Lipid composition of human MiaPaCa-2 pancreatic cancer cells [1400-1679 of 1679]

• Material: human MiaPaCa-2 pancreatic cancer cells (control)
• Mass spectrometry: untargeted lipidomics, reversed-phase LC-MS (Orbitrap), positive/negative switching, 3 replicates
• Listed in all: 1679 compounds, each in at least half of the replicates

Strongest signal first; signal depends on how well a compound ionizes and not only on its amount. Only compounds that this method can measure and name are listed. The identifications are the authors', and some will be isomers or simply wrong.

| Rank | Name | Detected in |
| --- | --- | --- |
| 1400 | TG 18:2;O_16:0_16:0 | 3/3 |
| 1401 | PC 19:1_20:2 | 3/3 |
| 1402 | DG 18:1_20:2 | 3/3 |
| 1403 | PA 19:1_16:0 | 3/3 |
| 1404 | PE 18:1;O2_18:1 | 3/3 |
| 1405 | TG 28:0_16:0_18:0 | 3/3 |
| 1406 | Hex2Cer 33:1;O2 | 3/3 |
| 1407 | MePC O-36:3 | 3/3 |
| 1408 | Cer 18:0;O/16:0 | 3/3 |
| 1409 | CmE 22:4 | 3/3 |
| 1410 | PC 37:1;O | 3/3 |
| 1411 | PI 16:0_14:0 | 3/3 |
| 1412 | HexCer 33:1;O2 | 3/3 |
| 1413 | dMePE 36:4;O2 | 3/3 |
| 1414 | PC 20:1_22:6 | 3/3 |
| 1415 | PC 18:0_20:3 | 3/3 |
| 1416 | FA 20:4 | 3/3 |
| 1417 | PE 17:0_20:3 | 3/3 |
| 1418 | PE O-20:1_16:0 | 3/3 |
| 1419 | TG 68:1 | 3/3 |
| 1420 | PS 40:4 | 3/3 |
| 1421 | Hex2Cer 40:0;O2 | 3/3 |
| 1422 | PI 34:0 | 3/3 |
| 1423 | PC 27:1_16:0 | 3/3 |
| 1424 | PE 17:1_18:2 | 3/3 |
| 1425 | PA 16:0_14:0 | 3/3 |
| 1426 | PG 18:1_18:2 | 3/3 |
| 1427 | PS 18:0_22:3 | 3/3 |
| 1428 | PS 46:4 | 3/3 |
| 1429 | Hex2Cer 42:0;O3 | 3/3 |
| 1430 | Hex3Cer 32:1;O2 | 3/3 |
| 1431 | HexCer 43:1;O2 | 3/3 |
| 1432 | FAHFA 26:0 | 3/3 |
| 1433 | PS O-42:7 | 3/3 |
| 1434 | PC 18:1;O2_18:3 | 3/3 |
| 1435 | PE 33:0;CHO | 2/3 |
| 1436 | PC 38:9 | 3/3 |
| 1437 | PMe 34:1;O2 | 3/3 |
| 1438 | TG 8:0_8:0_10:0 | 3/3 |
| 1439 | HexCer 34:0;O3 | 3/3 |
| 1440 | LPE O-18:2 | 3/3 |
| 1441 | TG 17:0_18:1_18:1 | 3/3 |
| 1442 | PS O-38:5 | 3/3 |
| 1443 | HexCer 20:0;O2/22:6 | 3/3 |
| 1444 | PE 17:0_18:0 | 3/3 |
| 1445 | Hex3Cer 40:2;O2 | 3/3 |
| 1446 | TG 26:1_20:1_24:2 | 3/3 |
| 1447 | CE 20:0 | 3/3 |
| 1448 | PS 36:2 | 3/3 |
| 1449 | HexCer 34:2;O2 | 3/3 |
| 1450 | Cer 17:0;O3/23:0 | 3/3 |
| 1451 | PE-NMe2 O-40:7 | 3/3 |
| 1452 | PC 24:1_20:4 | 3/3 |
| 1453 | PI 16:1_17:0 | 3/3 |
| 1454 | CL 82:7 | 3/3 |
| 1455 | PS 17:0_22:6 | 3/3 |
| 1456 | PE 11:0_12:2 | 3/3 |
| 1457 | LPE 22:0 | 3/3 |
| 1458 | Hex3Cer 34:2;O2 | 3/3 |
| 1459 | dMePE O-16:0_16:0 | 3/3 |
| 1460 | HexCer 18:0;O/22:4 | 3/3 |
| 1461 | MePC 34:5 | 3/3 |
| 1462 | PI 18:0_20:3 | 3/3 |
| 1463 | PC 14:0_20:5 | 3/3 |
| 1464 | PS 36:4 | 3/3 |
| 1465 | PE O-16:1_14:0 | 3/3 |
| 1466 | PC O-16:0_21:1 | 3/3 |
| 1467 | PE P-18:0_22:5 | 3/3 |
| 1468 | PE O-18:0_16:0 | 3/3 |
| 1469 | PC 20:5_20:4 | 3/3 |
| 1470 | PI 17:0_20:3 | 3/3 |
| 1471 | PG 30:0 | 3/3 |
| 1472 | PC O-26:0 | 3/3 |
| 1473 | PA 16:1_14:0 | 3/3 |
| 1474 | Cer 41:0;O3 | 3/3 |
| 1475 | dMePE 38:4;O2 | 3/3 |
| 1476 | PC 22:5_22:5 | 3/3 |
| 1477 | PE 22:0_22:6 | 3/3 |
| 1478 | PS 16:0_24:0 | 3/3 |
| 1479 | PC O-27:1 | 3/3 |
| 1480 | PE 36:1;CHO | 2/3 |
| 1481 | PC 26:1_20:2 | 3/3 |
| 1482 | PE O-18:2_17:1 | 3/3 |
| 1483 | PI 18:0_22:2 | 3/3 |
| 1484 | PC 38:4;O4 | 3/3 |
| 1485 | PE O-14:0_20:4 | 3/3 |
| 1486 | PE O-42:1 | 3/3 |
| 1487 | LPG 16:0 | 3/3 |
| 1488 | PI 19:1_16:0 | 3/3 |
| 1489 | PA 18:0_16:0 | 3/3 |
| 1490 | PS 26:0_18:1 | 3/3 |
| 1491 | TG 16:0_18:1_20:1 | 3/3 |
| 1492 | PS 34:3 | 3/3 |
| 1493 | PC 18:0_20:5 | 3/3 |
| 1494 | PS O-40:3 | 3/3 |
| 1495 | Cer 38:2;O2 | 3/3 |
| 1496 | PI O-16:0_20:4 | 3/3 |
| 1497 | PC 31:2COOCH3 | 3/3 |
| 1498 | SM 40:0;O3 | 3/3 |
| 1499 | PE O-40:2 | 3/3 |
| 1500 | dMePE O-38:2 | 3/3 |
| 1501 | CL 18:1_16:0_16:0_16:0 | 3/3 |
| 1502 | PC 26:0_20:4 | 3/3 |
| 1503 | PI 18:0_18:0 | 3/3 |
| 1504 | PG 18:1_20:4 | 3/3 |
| 1505 | PI 18:0_22:3 | 3/3 |
| 1506 | PC 26:1_22:6 | 3/3 |
| 1507 | PA O-16:0_16:0 | 3/3 |
| 1508 | PC 25:1_16:0 | 3/3 |
| 1509 | PC 18:1_20:3 | 3/3 |
| 1510 | dMePE 16:0_16:0 | 3/3 |
| 1511 | PC 27:1_18:1 | 3/3 |
| 1512 | PE 20:1_22:5 | 3/3 |
| 1513 | PS 18:1_23:0 | 3/3 |
| 1514 | PE 25:1_20:4 | 3/3 |
| 1515 | PE O-14:1_22:6 | 3/3 |
| 1516 | PE 16:0_17:0 | 3/3 |
| 1517 | PI 16:1_14:0 | 3/3 |
| 1518 | TG 16:1_17:1_22:6 | 3/3 |
| 1519 | PE 16:0_24:0 | 3/3 |
| 1520 | PS 17:0_22:5 | 3/3 |
| 1521 | PI 20:4_20:4 | 3/3 |
| 1522 | SM 42:1;O3 | 3/3 |
| 1523 | PC 32:2;O2 | 3/3 |
| 1524 | TG 19:1_18:2_22:6 | 3/3 |
| 1525 | Cer 18:2;O2/14:0 | 3/3 |
| 1526 | PE 22:1_22:6 | 3/3 |
| 1527 | Hex2Cer 35:1;O2 | 3/3 |
| 1528 | PE-NMe2 O-40:6 | 3/3 |
| 1529 | PS 47:2 | 3/3 |
| 1530 | FAHFA 30:0 | 3/3 |
| 1531 | PC 22:4_22:5 | 3/3 |
| 1532 | PC 52:6 | 3/3 |
| 1533 | Hex2Cer 34:0;O3 | 3/3 |
| 1534 | PS 18:2_22:6 | 3/3 |
| 1535 | PC 22:5_16:0;O2 | 3/3 |
| 1536 | PE O-20:1_22:4 | 3/3 |
| 1537 | PS 25:1_18:1 | 3/3 |
| 1538 | HexCer 40:0;O2 | 3/3 |
| 1539 | CL 16:0_16:1_14:0_18:1 | 3/3 |
| 1540 | PS 46:3 | 3/3 |
| 1541 | PE 35:3 | 3/3 |
| 1542 | PG 19:1_18:0 | 3/3 |
| 1543 | PC 18:1;O2_20:2 | 3/3 |
| 1544 | MLCL 18:1_16:0_16:0 | 3/3 |
| 1545 | PEt 36:2;O2 | 3/3 |
| 1546 | PE 24:0_20:3 | 3/3 |
| 1547 | PA O-18:1_16:0 | 3/3 |
| 1548 | Hex3Cer 38:1;O2 | 3/3 |
| 1549 | PS 34:4 | 3/3 |
| 1550 | dMePE 36:3;O | 3/3 |
| 1551 | CL 17:1_16:1_18:2_16:1 | 3/3 |
| 1552 | PC 26:1_22:5 | 3/3 |
| 1553 | HexCer 39:1;O2 | 3/3 |
| 1554 | PE 16:1_18:3 | 3/3 |
| 1555 | PS 18:1_21:0 | 3/3 |
| 1556 | PS 16:0_22:0 | 3/3 |
| 1557 | PE-NMe2 42:6 | 3/3 |
| 1558 | PS 40:5 | 3/3 |
| 1559 | PC 19:1_22:5 | 3/3 |
| 1560 | TG 18:2_17:1_22:6 | 3/3 |
| 1561 | PE 18:3_22:6 | 3/3 |
| 1562 | PA 16:1_18:2 | 3/3 |
| 1563 | Hex3Cer 42:0;O2 | 3/3 |
| 1564 | PC 54:6 | 3/3 |
| 1565 | PEt 12:0_14:0 or PA 14:0_14:0 | 3/3 |
| 1566 | PE 42:6;O3 | 3/3 |
| 1567 | PC 28:1_20:4 | 3/3 |
| 1568 | PA 18:1_20:4 | 3/3 |
| 1569 | PC 26:1_18:2 | 3/3 |
| 1570 | PE 24:0_22:4 | 3/3 |
| 1571 | PG 16:0_12:0 | 3/3 |
| 1572 | PI 18:0_20:4;O2 | 3/3 |
| 1573 | PE O-18:0_18:1 | 3/3 |
| 1574 | PS 17:1_18:1 | 3/3 |
| 1575 | PC 38:6;O2 | 3/3 |
| 1576 | PE O-20:0_22:4 | 3/3 |
| 1577 | PE 33:2 | 3/3 |
| 1578 | PI 18:0_22:1 | 3/3 |
| 1579 | LPG 19:1 | 2/3 |
| 1580 | PS 16:1_22:6 | 3/3 |
| 1581 | PI 22:5_20:4 | 3/3 |
| 1582 | Cer 18:1;O2/23:0 | 3/3 |
| 1583 | CL 17:1_16:0_16:1_18:1 | 3/3 |
| 1584 | PE 26:0_22:6 | 3/3 |
| 1585 | PE 27:1_18:1 | 3/3 |
| 1586 | PI 17:1_16:1 | 3/3 |
| 1587 | PG 17:1_18:1 | 3/3 |
| 1588 | PC 12:0_14:0 | 3/3 |
| 1589 | MePC 38:8 | 2/3 |
| 1590 | dMePE 16:0_14:0 | 3/3 |
| 1591 | PA 18:1_18:1 | 3/3 |
| 1592 | PC 20:5_22:6 | 3/3 |
| 1593 | PC 25:1COOH | 2/3 |
| 1594 | PS 40:8 | 3/3 |
| 1595 | PC 15:0_22:6 | 3/3 |
| 1596 | PC 28:0_18:1 | 3/3 |
| 1597 | PC 18:2;O_17:1 | 3/3 |
| 1598 | Cer 17:0;O3/17:0 | 3/3 |
| 1599 | PC O-14:0_16:1 | 3/3 |
| 1600 | PS 24:1_22:5 | 3/3 |
| 1601 | PC 20:3_22:6 | 3/3 |
| 1602 | PE O-31:0 | 3/3 |
| 1603 | PS 17:0_22:4 | 3/3 |
| 1604 | PC 28:0_16:0 | 3/3 |
| 1605 | PC 32:1CHO | 3/3 |
| 1606 | PC O-27:2 | 3/3 |
| 1607 | PE 28:1_18:1 | 3/3 |
| 1608 | PE 38:5;O2 | 3/3 |
| 1609 | PI O-16:0_22:4 | 3/3 |
| 1610 | PC 32:3COOH | 3/3 |
| 1611 | CL 16:1_16:1_18:2_15:0 | 3/3 |
| 1612 | PS 40:9 | 3/3 |
| 1613 | Hex2Cer 39:1;O2 | 3/3 |
| 1614 | PS 22:0_22:6 | 3/3 |
| 1615 | SM 34:0;O3 | 3/3 |
| 1616 | MG 9:0 | 3/3 |
| 1617 | PI O-18:0_16:0 | 3/3 |
| 1618 | PE-NMe2 40:6 | 3/3 |
| 1619 | CL 17:1_16:1_18:1_14:0 | 3/3 |
| 1620 | Cer 46:0;O3 | 3/3 |
| 1621 | PEt 32:3 | 3/3 |
| 1622 | PE 24:1_22:4 | 3/3 |
| 1623 | dMePE O-16:0_14:0 | 3/3 |
| 1624 | PI O-18:1_16:0 | 3/3 |
| 1625 | PA O-34:1 | 3/3 |
| 1626 | PS 22:6_22:6 | 3/3 |
| 1627 | PC 18:1;O2_18:1 | 3/3 |
| 1628 | PE 16:0_18:3 | 3/3 |
| 1629 | PC 17:0_20:4 | 3/3 |
| 1630 | PC 34:4;O | 3/3 |
| 1631 | HexCer 17:0;O3/20:4 | 3/3 |
| 1632 | PC O-29:2 | 3/3 |
| 1633 | PG 16:1_16:1 | 3/3 |
| 1634 | PA O-16:0_22:5 | 3/3 |
| 1635 | PE 20:4;O2_18:1 | 3/3 |
| 1636 | PG 16:1_18:2 | 3/3 |
| 1637 | PIP O-35:0 | 3/3 |
| 1638 | PC 16:0_22:0 | 3/3 |
| 1639 | PI 18:0_17:0 | 3/3 |
| 1640 | PC 22:0_10:1 | 3/3 |
| 1641 | HexCer 18:0;O3/20:4 | 3/3 |
| 1642 | CAR 6:0 | 3/3 |
| 1643 | OAHFA 24:0 | 3/3 |
| 1644 | PI 16:0_18:1;O | 2/3 |
| 1645 | PS 25:0_18:1 | 3/3 |
| 1646 | dMePE 30:3 | 3/3 |
| 1647 | CL 24:0_18:0_18:0_16:0 | 3/3 |
| 1648 | PI 14:0_20:4 | 3/3 |
| 1649 | TG 21:1_14:2_21:1 | 3/3 |
| 1650 | PA 16:1_22:6 | 3/3 |
| 1651 | PE 16:0_18:2 | 3/3 |
| 1652 | PE-NMe2 42:4 | 3/3 |
| 1653 | dMePE 32:4 | 3/3 |
| 1654 | PC 48:2 | 3/3 |
| 1655 | PC 44:4;O | 3/3 |
| 1656 | PA 16:0_20:4 | 3/3 |
| 1657 | CL 17:1_16:0_16:0_16:0 | 3/3 |
| 1658 | PG 16:0_22:6 | 3/3 |
| 1659 | PE O-12:0_20:4 | 3/3 |
| 1660 | PS O-40:4 | 3/3 |
| 1661 | PA O-38:6 | 3/3 |
| 1662 | LPE 22:1 | 3/3 |
| 1663 | Cer 17:1;O3/24:1 | 3/3 |
| 1664 | PE 46:3 | 3/3 |
| 1665 | PI 19:0_20:4 | 3/3 |
| 1666 | GM2 34:1;O2 | 2/3 |
| 1667 | PI O-18:0_22:4 | 3/3 |
| 1668 | Cer 17:0;O3/25:0 | 3/3 |
| 1669 | PS O-32:2 | 2/3 |
| 1670 | PI O-18:1_22:6 | 3/3 |
| 1671 | CL 17:1_16:0_14:0_16:0 | 2/3 |
| 1672 | PS 20:3_22:1 | 3/3 |
| 1673 | PG 16:0_18:1;O | 2/3 |
| 1674 | PI 16:0_18:2;O | 2/3 |
| 1675 | GM3 41:2;O2 | 2/3 |
| 1676 | CerG2GNAc1 37:1;O | 3/3 |
| 1677 | dMePE 16:1_18:1 | 2/3 |
| 1678 | PC 34:2 | 2/3 |
| 1679 | Cer 42:0;O4 | 3/3 |